== CAPN1 (Calpain 1), Chlorocebus sabaeus ==

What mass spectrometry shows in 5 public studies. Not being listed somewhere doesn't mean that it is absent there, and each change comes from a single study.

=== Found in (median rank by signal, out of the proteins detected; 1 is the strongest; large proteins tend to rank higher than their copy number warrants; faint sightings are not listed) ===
  COS-7 cells | no. 1300 of 7900 (1 study)
  Vero E6 cells (Chlorocebus sabaeus with Severe acute respiratory syndrome coronavirus 2) | no. 1000 of 4300 (4 studies, 440 to 1700)
  Vero E6 cells | no. 1200 of 5100 (2 studies, 1100 to 1300)